Title: PCMT1, Protein-L-isoaspartate(D-aspartate) O-methyltransferase in Homo sapiens [P22061] (entries 1 to 241 of 1205)

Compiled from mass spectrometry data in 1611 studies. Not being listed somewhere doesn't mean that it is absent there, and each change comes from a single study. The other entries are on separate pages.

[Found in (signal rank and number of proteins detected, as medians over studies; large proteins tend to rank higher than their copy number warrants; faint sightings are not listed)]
motor cortex  #37 of 3000 (1 study)
2-cell embryo  #120 of 6100 (1 study)
lens  #45 of 880 (2 studies, 33 to 57)
germinal vesicle oocytes  #120 of 6000 (1 study)
CA1 region of hippocampus  #150 of 5300 (1 study)
entorhinal cortex  #150 of 4800 (1 study)
amygdala  #93 of 1700 (1 study)
substantia nigra  #160 of 3200 (4 studies, 130 to 420)
hippocampus  #180 of 4100 (4 studies, 160 to 260)
HEK293 Flp-In cells  #260 of 8400 (1 study)
COR-L24 cells  #310 of 8500 (1 study)
iPSC-derived dopaminergic neurons  #320 of 8800 (1 study)
SK-MEL-239 cells  #250 of 4700 (1 study)
cerebral cortex  #250 of 4600 (6 studies, 180 to 440)
QBI-293 cells  #310 of 7000 (1 study)
Flp-In 293 cells  #320 of 7700 (1 study)
reticulocytes  #130 of 1200 (1 study)
blastocyst  #290 of 5800 (1 study)
UT-7 cells  #290 of 5900 (1 study)
premotor cortex  #240 of 3700 (1 study)
perirhinal cortex  #280 of 4900 (1 study)
prefrontal cortex  #160 of 1600 (3 studies, 100 to 300)
cartilage chondrocytes  #230 of 3100 (1 study)
Huh7 xenograft tumor (Homo sapiens with Mus musculus)  #280 of 4400 (1 study)
SET-2 cells  #320 of 5900 (1 study)
brain  #260 of 3800 (5 studies, 65 to 480)
red blood cells  #94 of 480 (8 studies, middle half 66 to 120)
frontal cortex  #260 of 3500 (6 studies, 140 to 450)
MAST109 cells  #420 of 8700 (1 study)
SK-BR-3 cells  #330 of 5600 (3 studies, 300 to 670)
hippocampal graft (Homo sapiens with Mus musculus)  #390 of 7600 (1 study)
mural thrombus  #190 of 1700 (1 study)
neurons  #340 of 5800 (1 study)
Expi293F cells  #260 of 3400 (1 study)
HEK293T cells (Homo sapiens with Severe acute respiratory syndrome coronavirus 2)  #330 of 5200 (1 study)
Mast97 cells  #430 of 8700 (1 study)
medulloblastoma tumor  #420 of 8300 (1 study)
leukemic stem/progenitor cells  #410 of 7800 (1 study)
pluripotent stem cell-derived neurons  #300 of 4100 (1 study)
temporal lobe  #290 of 3800 (1 study)
SK-MEL-2 cells  #380 of 6600 (1 study)
HFFF-TERT fibroblasts (Homo sapiens with human cytomegalovirus)  #360 of 5800 (1 study)
myocardium  #250 of 2800 (1 study)
TT cells  #430 of 8100 (1 study)
left ventricle  #340 of 5000 (5 studies, 250 to 370)
SU-DIPGXIII cells  #250 of 2600 (1 study)
dorsolateral prefrontal cortex  #260 of 2800 (1 study)
mobilized peripheral blood CD34+ cells  #460 of 8300 (1 study)
K562 cells  #390 of 5900 (23 studies, middle half 350 to 580)
MDA-MB-415 cells  #320 of 4000 (1 study)
HGEK-16 gingival keratinocytes (Homo sapiens with Aggregatibacter actinomycetemcomitans)  #300 of 3300 (1 study)
trophectoderm-like cells  #480 of 8600 (1 study)
right ventricle myocardium  #270 of 2600 (1 study)
HGEK-16 gingival keratinocytes (Homo sapiens with Aggregatibacter aphrophilus)  #300 of 3300 (1 study)
OVCAR-8 cells  #400 of 6000 (3 studies, 400 to 560)
occipital cortex  #320 of 3800 (1 study)
VL-17A cells  #420 of 6100 (1 study)
KCNR cells  #500 of 8700 (1 study)
oocytes  #240 of 1900 (1 study)
double-positive cells  #410 of 5800 (1 study)
medulloblastoma  #480 of 7700 (2 studies, 410 to 540)
left atrium  #400 of 5300 (1 study)
U251 cells  #400 of 5400 (3 studies, 380 to 640)
induced neurons  #420 of 5900 (5 studies, 130 to 1600)
telencephalic organoids  #420 of 5900 (1 study)
BeWo b30 cells  #350 of 4000 (1 study)
HGEK-16 gingival keratinocytes (Homo sapiens with Aggregatibacter aphrophilus with Aggregatibacter actinomycetemcomitans)  #330 of 3300 (1 study)
HEL cells  #430 of 5500 (1 study)
SK-N-BE(2)-C cells  #400 of 4700 (1 study)
blood  #180 of 950 (3 studies, 130 to 320)
heart left ventricle  #330 of 3100 (5 studies, 270 to 520)
QH cells  #360 of 3500 (1 study)
trophoblast stem cells  #430 of 5200 (2 studies, 430 to 440)
differentiated neurons  #340 of 3200 (1 study)
iPSC-derived midbrain dopaminergic neurons  #500 of 6800 (2 studies, 280 to 720)
medulla oblongata  #330 of 2900 (1 study)
interventricular septum  #450 of 5400 (1 study)
HK-2 cells (Homo sapiens with Severe acute respiratory syndrome coronavirus 2)  #400 of 4300 (1 study)
MD55A3 cells  #540 of 7700 (1 study)
bone marrow stromal stem cells  #380 of 3700 (1 study)
skin organoid epidermis  #520 of 7100 (1 study)
left ventricle myocardium  #320 of 2700 (3 studies, 160 to 1000)
HEL92.1.7 cells  #480 of 5800 (1 study)
Merkel cell carcinoma xenograft tumor (Homo sapiens with Mus musculus)  #650 of 11000 (1 study)
HEK293A cells  #410 of 4400 (1 study)
CD34+ hematopoietic stem/progenitor cells  #520 of 7000 (1 study)
HEK293 cells  #460 of 5400 (53 studies, middle half 340 to 720)
femoral artery  #380 of 3600 (1 study)
white matter  #320 of 2600 (5 studies, 190 to 480)
SW1990 cells  #530 of 7000 (1 study)
MM6 cells  #490 of 5900 (1 study)
skeletal muscle  #300 of 2100 (17 studies, middle half 200 to 360)
pancreatic cancer cell lines  #380 of 3500 (1 study)
HEK293T cells  #460 of 5100 (48 studies, middle half 360 to 680)
PNT1A cells  #470 of 5300 (1 study)
Mono-Mac-6 cells  #500 of 6000 (1 study)
melanoma tumor  #340 of 2700 (1 study)
hCMEC/D3 cells  #480 of 5500 (2 studies, 280 to 680)
anterior lens capsule  #480 of 5500 (1 study)
SaOS-2 cells  #540 of 7000 (1 study)
NCI-H929 cells  #600 of 8500 (1 study)
OKF6/TERT1 cells  #420 of 4100 (1 study)
right atrial appendage  #410 of 3900 (1 study)
DAOY cells  #510 of 5900 (2 studies, 470 to 540)
T-REx-293 cells  #550 of 7100 (2 studies, 530 to 580)
platelets  #370 of 3100 (7 studies, 240 to 670)
HepAD38 cells  #440 of 4400 (1 study)
middle temporal gyrus  #380 of 3200 (1 study)
RCC4 cells  #530 of 6300 (1 study)
right atrium  #490 of 5200 (2 studies, 390 to 590)
stem cell-derived islets  #460 of 4700 (1 study)
high-grade glioma  #400 of 3500 (2 studies, 260 to 540)
gingival fibroblasts (Homo sapiens with Human alphaherpesvirus 1)  #490 of 5200 (1 study)
GAMG cells  #570 of 7000 (2 studies, 420 to 720)
MFM223 and MDA-MB-231 cells  #570 of 6900 (1 study)
A431/CCKBR cells  #410 of 3500 (1 study)
skeletal muscle fibers  #330 of 2300 (6 studies, 170 to 940)
hESC-derived organoids  #590 of 7200 (1 study)
hepatocyte-like cells  #400 of 3300 (1 study)
parietal cortex  #420 of 3700 (1 study)
monocytes  #380 of 2900 (4 studies, 250 to 700)
PeTa cells  #420 of 3700 (1 study)
retina  #450 of 4100 (2 studies, 250 to 640)
U1 cells (Homo sapiens with Human immunodeficiency virus 1)  #560 of 6400 (1 study)
OCI-Ly1 cells  #620 of 7900 (1 study)
U937 cells  #540 of 5800 (5 studies, 440 to 970)
heart  #370 of 2800 (5 studies, 260 to 680)
HMEC-1 cells  #410 of 3300 (1 study)
sensorimotor cortex  #400 of 3200 (1 study)
KARPAS-45 cells  #410 of 3400 (1 study)
skull bone marrow  #470 of 4300 (1 study)
Ewing sarcoma cells  #610 of 7300 (1 study)
WM239A cells  #610 of 7200 (1 study)
A431 cells  #570 of 6200 (4 studies, 360 to 1700)
neuroepithelial stem cells  #410 of 3200 (1 study)
ALL-SIL cells  #420 of 3300 (1 study)
293T cells  #540 of 5400 (2 studies, 370 to 720)
infected red blood cells (Plasmodium falciparum with Homo sapiens)  #320 of 1900 (1 study)
SNU-423 cells  #600 of 6600 (1 study)
IMR-32 cells  #420 of 3200 (1 study)
cerebellum  #460 of 3700 (5 studies, 170 to 630)
blood neutrophils  #440 of 3500 (10 studies, middle half 390 to 590)
dentate gyrus  #530 of 4900 (1 study)
KURAMOCHI cells  #540 of 5100 (1 study)
HGEK-16 gingival keratinocytes  #420 of 3100 (1 study)
articular chondrocytes  #480 of 4000 (2 studies, 370 to 590)
N/TERT keratinocytes  #520 of 4700 (1 study)
H4 neuroglioma cells  #450 of 3500 (1 study)
PANC-1 and stellate cell co-culture  #360 of 2200 (1 study)
neutrophils  #410 of 2900 (5 studies, 210 to 650)
SNU-387 cells  #610 of 6300 (2 studies, 330 to 900)
bone marrow reticulocytes  #320 of 1700 (1 study)
nasal mucosa  #490 of 4000 (1 study)
cultured adipocytes  #600 of 6000 (1 study)
glioblastoma  #460 of 3400 (8 studies, middle half 400 to 850)
SCaBER cells  #580 of 5400 (1 study)
Panc-1 cells  #590 of 5600 (8 studies, middle half 480 to 670)
HCC1937 cells  #500 of 4100 (1 study)
muscle-tendon tissue  #430 of 3000 (1 study)
glioblastoma tumor  #440 of 3100 (1 study)
SU.86.86 cells  #700 of 7900 (1 study)
pelvis  #590 of 5400 (1 study)
WaGa cells (Homo sapiens with Merkel cell polyomavirus)  #520 of 4200 (1 study)
AC16 cells (Homo sapiens with Severe acute respiratory syndrome coronavirus 2)  #530 of 4400 (1 study)
MEG-01 cells  #680 of 7300 (2 studies, 680 to 690)
AC16 cells  #640 of 6500 (2 studies, 520 to 760)
regulatory T cells  #440 of 3100 (1 study)
conventional CD4+ T cells  #440 of 3000 (1 study)
LM3 cells  #580 of 5300 (1 study)
iPSC-derived astrocytes (Homo sapiens with JC polyomavirus)  #700 of 7600 (1 study)
NB4 cells  #560 of 4900 (2 studies, 420 to 700)
brain parenchyma  #190 of 570 (1 study)
293T cells (Homo sapiens with Severe acute respiratory syndrome coronavirus 2)  #700 of 7600 (1 study)
H1299 cells  #690 of 7300 (3 studies, 460 to 720)
bronchial epithelial cells (Homo sapiens with Severe acute respiratory syndrome-related coronavirus)  #600 of 5400 (1 study)
CD3+ T cells  #450 of 3100 (1 study)
T-ALL cells  #570 of 4800 (2 studies, 540 to 600)
HMy2.C1R cells  #720 of 7700 (1 study)
bronchial epithelial cells (Homo sapiens with Severe acute respiratory syndrome coronavirus 2)  #600 of 5400 (1 study)
skin tumor  #670 of 6500 (1 study)
spleen  #480 of 3200 (1 study)
H460 cells  #580 of 4800 (2 studies, 270 to 880)
SK-MEL-28 cells  #700 of 7000 (2 studies, 320 to 1100)
microglia  #720 of 7200 (1 study)
epithelial cells  #450 of 2900 (1 study)
low-grade serous ovarian carcinoma cell lines  #630 of 5500 (1 study)
hepatic progenitor cells  #500 of 3400 (1 study)
H226 cells  #480 of 3100 (1 study)
Ramos cells  #570 of 4500 (5 studies, 450 to 960)
Hs68 cells  #290 of 1200 (1 study)
type 2 skeletal muscle fibers  #370 of 1900 (1 study)
OCI-AML2 cells  #670 of 6100 (1 study)
naive T cells  #640 of 5400 (1 study)
intervertebral disc  #320 of 1400 (1 study)
KG-1a cells  #670 of 6000 (1 study)
skin-derived mast cells  #550 of 4100 (1 study)
BLM cells  #760 of 7700 (1 study)
soleus muscle  #600 of 4700 (2 studies, 550 to 640)
NBL-S cells  #550 of 3900 (1 study)
gastric tumor tissue immune cells  #360 of 1600 (1 study)
NCI-H23 cells  #650 of 5400 (2 studies, 400 to 910)
blood platelets  #450 of 2600 (4 studies, 310 to 690)
T47D cells  #580 of 4300 (8 studies, middle half 360 to 880)
vertebra  #670 of 5700 (1 study)
SK-N-BE(2) cells (Homo sapiens with Human alphaherpesvirus 3)  #660 of 5600 (1 study)
Huh-7 Lunet cells  #460 of 2700 (1 study)
VCaP cells  #710 of 6300 (2 studies, 440 to 970)
SK-OV-3 cells  #520 of 3400 (6 studies, 280 to 920)
melanoma  #770 of 7300 (3 studies, 530 to 1200)
SKOV3-IP1 cells  #710 of 6300 (1 study)
blood serum  #330 of 1300 (1 study)
prostate cancer organoids  #760 of 7100 (1 study)
pancreatic neuroendocrine neoplasm  #760 of 7000 (1 study)
T cells  #490 of 3000 (5 studies, 470 to 920)
NLF cells  #540 of 3600 (1 study)
SUP-T1 cells  #470 of 2700 (2 studies, 460 to 490)
ECRF24 cells  #520 of 3300 (1 study)
thrombus  #380 of 1800 (2 studies, 330 to 440)
A375 cells  #700 of 5800 (15 studies, middle half 600 to 1000)
brainstem organoids  #500 of 3000 (1 study)
AMO-1 cells  #580 of 3900 (2 studies, 560 to 600)
SK-N-BE(2) cells  #750 of 6600 (2 studies, 680 to 820)
paraganglioma  #550 of 3500 (1 study)
infrarenal aorta  #450 of 2300 (1 study)
type 1 skeletal muscle fibers  #400 of 1900 (1 study)
subcutaneous adipose tissue  #520 of 3100 (4 studies, 360 to 590)
skull  #610 of 4200 (2 studies, 560 to 650)
MIA PaCa-2 cells  #670 of 5100 (13 studies, middle half 520 to 1100)
BJ-5ta cells  #750 of 6400 (1 study)
bone marrow mesenchymal progenitor cells  #550 of 3500 (1 study)
thymus  #520 of 3100 (1 study)
iPSC-derived myoblasts  #710 of 5700 (1 study)
PL-21 cells  #720 of 5700 (1 study)
PEER cells  #550 of 3400 (1 study)
LGG275 astrocytoma cells  #690 of 5300 (1 study)
synovial fibroblasts  #610 of 4100 (2 studies, 360 to 850)
skin mast cells  #510 of 2900 (1 study)
OV81.2 cells  #810 of 7200 (1 study)
HL-60 cells  #650 of 4600 (6 studies, 340 to 940)
RKO cells  #710 of 5600 (8 studies, middle half 600 to 1000)
KGN cells  #610 of 4100 (3 studies, 380 to 890)